# PLEOSDRAFT_1053317, RRM domain-containing protein in Pleurotus ostreatus

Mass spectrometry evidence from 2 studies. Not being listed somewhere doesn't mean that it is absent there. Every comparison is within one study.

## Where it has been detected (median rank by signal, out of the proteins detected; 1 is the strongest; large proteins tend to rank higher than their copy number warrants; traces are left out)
• cultured cells	no. 2300 of 3900 (1 study)

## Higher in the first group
• Pleurotus ostreatus mycelium grown in submerged culture; xylose only vs glucose only as carbon source: 2.2x (n=2)
• Pleurotus ostreatus mycelium grown in submerged culture; 30% glucose/70% xylose vs glucose only as carbon source: 1.9x (n=2)